**LOC101261642 – Aspartate aminotransferase, Solanum lycopersicum**

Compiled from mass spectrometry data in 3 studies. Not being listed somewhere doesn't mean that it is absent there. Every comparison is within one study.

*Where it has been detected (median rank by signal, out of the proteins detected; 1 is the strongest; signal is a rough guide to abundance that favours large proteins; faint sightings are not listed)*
- stamen [no. 90 of 2100 (1 study)]
- leaf [no. 610 of 2100 (1 study)]

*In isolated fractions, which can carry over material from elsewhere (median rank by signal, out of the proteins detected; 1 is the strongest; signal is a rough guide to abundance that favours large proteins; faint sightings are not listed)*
- phloem exudate [no. 320 of 1900 (1 study)]